brg1 (BRG1 protein), Gallus gallus

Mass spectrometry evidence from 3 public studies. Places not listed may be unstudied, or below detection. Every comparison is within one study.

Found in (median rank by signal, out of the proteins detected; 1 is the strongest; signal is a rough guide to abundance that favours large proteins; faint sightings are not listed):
chondrogenic micromass culture — no. 2300 of 5900 (1 study)
embryonic fibroblasts — no. 1500 of 2300 (1 study)

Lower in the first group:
day 15 vs day 1 of chondrogenic culture, in chondrogenic micromass cultures from chicken embryonic limb bud chondroprogenitor cells: quantified only in Day 1 (n=3)
day 6 vs day 1 of chondrogenic culture, in chondrogenic micromass cultures from chicken embryonic limb bud chondroprogenitor cells: 4.5× (n=3)

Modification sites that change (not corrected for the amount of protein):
S1436 phosphorylation (Q90753): 4 h incubation at 37.8 °C vs diapause, in chicken embryos (blastoderm): 1.5× higher (n=3)